== Mus musculus Cdipt (CDP-diacylglycerol--inositol 3-phosphatidyltransferase) (entries 1 to 154 of 309) ==

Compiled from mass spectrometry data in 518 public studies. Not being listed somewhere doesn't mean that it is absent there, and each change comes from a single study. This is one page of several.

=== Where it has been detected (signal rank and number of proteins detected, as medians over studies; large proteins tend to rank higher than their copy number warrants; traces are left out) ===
* primary neurons: #680 of 9200 (1 study)
* dorsal root ganglion: #730 of 7900 (3 studies, 610 to 2500)
* splenic red pulp macrophages: #720 of 6400 (1 study)
* calvarial osteoblasts: #710 of 4800 (1 study)
* spinal cord stem cell cultures: #940 of 7700 (1 study)
* glomeruli: #1100 of 9700 (1 study)
* nucleus pulposus: #710 of 4300 (1 study)
* hippocampal neurons: #940 of 7300 (2 studies, 700 to 1200)
* mixed forebrain culture: #640 of 3300 (1 study)
* cerebral microvessels: #540 of 2300 (1 study)
* Paneth cells: #770 of 4600 (1 study)
* Paneth cells (Mus musculus with Salmonella enterica): #780 of 4600 (1 study)
* corpus callosum: #830 of 5100 (2 studies, 810 to 860)
* cortex: #880 of 5400 (2 studies, 300 to 1500)
* large intestine: #1000 of 7300 (1 study)
* liver-recruited macrophages: #850 of 4600 (1 study)
* small intestine epithelium: #820 of 4200 (2 studies, 650 to 990)
* gonadal white adipocytes: #1100 of 7600 (1 study)
* naive CD4+ T cells: #790 of 3800 (3 studies, 120 to 1900)
* lung: #1000 of 6300 (13 studies, middle half 840 to 1600)
* midbrain: #930 of 5100 (1 study)
* brain endothelial cells: #860 of 4300 (5 studies, 760 to 2000)
* stomach: #1200 of 7700 (3 studies, 770 to 1300)
* intestinal epithelial cells: #1100 of 7300 (1 study)
* thymus: #1200 of 7800 (3 studies, 1100 to 1400)
* retina: #900 of 4500 (11 studies, middle half 660 to 990)
* forebrain excitatory neurons: #920 of 4700 (1 study)
* MIN6 cells: #1000 of 5600 (2 studies)
* cerebellum: #920 of 4400 (8 studies, middle half 550 to 1400)
* spinal cord macrophages: #1300 of 8400 (1 study)
* pancreas: #1200 of 7000 (3 studies, 570 to 1600)
* pancreatic cancer cells: #1200 of 7100 (1 study)
* bEnd.3 cells: #1100 of 5300 (2 studies, 990 to 1300)
* kidney glomerulus: #1400 of 8800 (1 study)
* neural retina: #1200 of 6200 (2 studies, 550 to 1900)
* cone photoreceptors: #530 of 1100 (1 study)
* tibialis anterior muscle: #860 of 3000 (1 study)
* cultured microglia: #1400 of 7000 (1 study)
* blood myeloid cells: #1300 of 6000 (1 study)
* pancreatic islets: #1200 of 5900 (5 studies, 750 to 2500)
* bone marrow: #1400 of 7600 (2 studies, 1200 to 1600)
* alveolar macrophages: #1100 of 4000 (1 study)
* Hepa 1-6 cells: #1300 of 6100 (2 studies, 1000 to 1600)
* embryonic fibroblasts: #1300 of 6400 (17 studies, middle half 1100 to 1500)
* γδT17 cells: #1300 of 6100 (1 study)
* Neuro-2a cells: #1200 of 5200 (4 studies, 800 to 2000)
* circle of Willis: #1100 of 4000 (1 study)
* Hoxb8-derived neutrophils: #1100 of 3900 (1 study)
* brainstem: #1200 of 5000 (2 studies, 970 to 1500)
* gonadal adipose tissue: #1400 of 6400 (1 study)
* dentate gyrus granule cell layer: #1100 of 3700 (1 study)
* superior mesenteric artery: #900 of 2400 (1 study)
* rod photoreceptors: #600 of 1100 (1 study)
* skin: #1400 of 5500 (2 studies, 1300 to 1400)
* spleen: #1600 of 7000 (10 studies, middle half 1100 to 2500)
* adipose tissue: #1500 of 6500 (1 study)
* hippocampal CA pyramidal cell layer: #1200 of 3800 (1 study)
* AML12 cells: #1400 of 5800 (2 studies, 770 to 2100)
* brain: #1400 of 5700 (36 studies, middle half 1100 to 1800)
* MEF cells: #1400 of 5100 (1 study)
* activated B cells: #1700 of 7800 (2 studies, 1300 to 2100)
* intestine: #1700 of 7800 (2 studies, 1600 to 1900)
* cortical neurons: #1500 of 5800 (6 studies, 530 to 4100)
* cerebral cortex: #1600 of 6500 (10 studies, middle half 1300 to 2400)
* late 2-cell embryo: #1400 of 5200 (2 studies, 1100 to 1800)
* medial forebrain bundle: #770 of 1500 (1 study)
* small intestine: #1600 of 6000 (2 studies, 1500 to 1700)
* microglia: #1600 of 6000 (9 studies, middle half 1500 to 1900)
* subcutaneous white adipose tissue: #1600 of 6100 (3 studies, 1400 to 3200)
* peritoneal macrophages: #1700 of 6800 (1 study)
* soleus muscle: #1400 of 4900 (4 studies, 1100 to 1900)
* hematopoietic progenitor cells: #1700 of 6600 (1 study)
* hippocampus: #1400 of 4400 (34 studies, middle half 1100 to 1700)
* sciatic nerve: #1700 of 6400 (5 studies, 1100 to 1800)
* spinal cord: #1500 of 5300 (2 studies, 1300 to 1800)
* bone marrow-derived macrophages: #1600 of 5600 (8 studies, middle half 1100 to 1700)
* bone marrow-derived macrophages (Mus musculus with Mycobacterium avium): #980 of 2100 (1 study)
* brown adipose tissue: #1600 of 6000 (5 studies, 1500 to 3400)
* C2C12 myotubes: #1300 of 3700 (4 studies, 750 to 2600)
* left ventricle: #1500 of 4700 (4 studies, 1200 to 2100)
* blastocyst: #1500 of 5100 (2 studies, 1200 to 1800)
* MII oocytes: #1600 of 5200 (2 studies, 1200 to 2000)
* spleen B cells: #1700 of 5900 (2 studies, 1400 to 1900)
* paw skin: #1800 of 6900 (2 studies, 1500 to 2100)
* prostate: #1200 of 3100 (2 studies)
* J774A.1 cells: #1700 of 5900 (1 study)
* pancreatic cancer organoids: #1600 of 5100 (1 study)
* late 1-cell embryo: #1600 of 5200 (2 studies, 1300 to 1900)
* cultured hippocampal neurons: #1500 of 4400 (1 study)
* cardiac outflow tract: #1700 of 6200 (1 study)
* gastrocnemius muscle: #1400 of 3800 (4 studies, 1100 to 1700)
* thalamus: #1600 of 5200 (2 studies, 910 to 2400)
* thoracic aorta: #2000 of 7900 (1 study)
* skeletal muscle fibers: #990 of 1800 (1 study)
* skeletal muscle: #1400 of 3500 (10 studies, middle half 1100 to 1900)
* CD8+ T cells: #1900 of 6700 (11 studies, middle half 1300 to 3300)
* CD4+ T cells: #2000 of 6600 (8 studies, middle half 1500 to 3200)
* quadriceps muscle: #1700 of 4700 (2 studies, 1300 to 2000)
* activated CD4+ T cells: #1700 of 4600 (2 studies, 1500 to 1800)
* right ventricle: #1700 of 4800 (2 studies, 1400 to 2000)
* ventral mesencephalon: #940 of 1500 (1 study)
* nucleus accumbens: #1400 of 3400 (2 studies, 860 to 2000)
* hypothalamus: #1800 of 5000 (8 studies, middle half 1200 to 2400)
* hepatoma cells: #2300 of 8600 (1 study)
* NSC-34 cells: #2000 of 6300 (1 study)
* aorta: #1700 of 4400 (3 studies, 1300 to 2100)
* small cell lung cancer cells: #1900 of 5700 (1 study)
* bone marrow-derived dendritic cells: #1400 of 2900 (2 studies, 1300 to 1500)
* caudate putamen: #980 of 1500 (1 study)
* C2C12 cells: #2000 of 6100 (2 studies, 1800 to 2200)
* morula: #1700 of 4300 (2 studies, 1600 to 1800)
* granulosa cells: #1500 of 3200 (1 study)
* subcutaneous adipose tissue: #2000 of 6200 (2 studies, 1500 to 2600)
* sperm: #1700 of 4200 (3 studies, 1400 to 2600)
* gastric epithelial cells: #1700 of 4400 (1 study)
* aortic root: #1300 of 2400 (1 study)
* lacrimal gland: #1000 of 1500 (1 study)
* kidney: #2000 of 5800 (20 studies, middle half 1500 to 2900)
* medial prefrontal cortex: #1300 of 2400 (1 study)
* lens fiber cells: #1300 of 2300 (1 study)
* B cells: #2100 of 6000 (1 study)
* visceral adipose tissue: #2200 of 6300 (2 studies, 1800 to 2500)
* bone marrow-derived dendritic cells (Mus musculus with Murine coronavirus): #1400 of 2600 (1 study)
* IMG microglial cells: #2400 of 7700 (2 studies, 2400 to 2500)
* BMA3.1A7 cells: #2100 of 5500 (1 study)
* prefrontal cortex: #2000 of 5100 (3 studies, 1800 to 2100)
* jejunum: #2100 of 5400 (3 studies, 970 to 2300)
* cytotoxic T cells: #2300 of 6600 (5 studies, 2100 to 4000)
* kidney tubules: #2200 of 6100 (2 studies, 1900 to 2500)
* olfactory bulb: #1500 of 2800 (1 study)
* GT1-7 cells: #1800 of 4200 (1 study)
* cortico-hippocampal neurons: #1700 of 3800 (1 study)
* blood basophils: #1700 of 3700 (1 study)
* cecal submucosal edema: #1300 of 2100 (1 study)
* heart: #2000 of 4700 (15 studies, middle half 1600 to 2600)
* ileum: #2200 of 6100 (1 study)
* leukemia stem cells: #2200 of 6100 (2 studies, 2000 to 2500)
* naive CD8+ T cells: #2000 of 4700 (2 studies, 1100 to 2800)
* tenocytes: #2300 of 6200 (1 study)
* cortical cultures: #1900 of 4200 (1 study)
* mast cells: #2400 of 6600 (1 study)
* liver: #2200 of 5700 (53 studies, middle half 1800 to 2900)
* cortical astrocytes: #2400 of 6500 (1 study)
* ovary: #2500 of 6900 (2 studies, 2400 to 2600)
* epididymal white adipose tissue: #2400 of 6200 (3 studies, 2200 to 2500)
* bone marrow pro/pre-B cells: #2000 of 4200 (1 study)
* cortical cultures (Mus musculus with Human alphaherpesvirus 1): #1900 of 4100 (1 study)
* reprogrammed hepatocytes: #1900 of 3800 (1 study)
* NIH-3T3 cells: #2100 of 4900 (5 studies, 1600 to 2500)
* glomerular endothelial cells: #2000 of 4000 (1 study)
* oocytes: #2200 of 4800 (2 studies, 1900 to 2400)
* preosteoclasts: #2300 of 5600 (1 study)
* proximal colon: #2400 of 5900 (1 study)
* colon: #1900 of 3700 (10 studies, middle half 1600 to 2000)